# Drosophila melanogaster GH10507p (Acp)

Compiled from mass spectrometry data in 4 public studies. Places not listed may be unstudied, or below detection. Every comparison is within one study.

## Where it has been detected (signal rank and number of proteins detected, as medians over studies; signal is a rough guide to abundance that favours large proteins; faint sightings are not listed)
male accessory gland  no. 67 of 1500 (1 study)
whole body  no. 200 of 4300 (2 studies, 170 to 230)
female reproductive tract  no. 280 of 1700 (1 study)

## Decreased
mating with iab-6cocu males vs mating with wild-type males — reproductive tract of adult mated female Drosophila melanogaster with ovaries removed — 2.2-fold (n=5)
P. entomophila infection (6 h) vs uninfected — dissected guts of adult male Drosophila melanogaster — 3.9-fold (n=5)
P. entomophila infection (16 h) vs uninfected — dissected guts of adult male Drosophila melanogaster — 3.6-fold (n=5)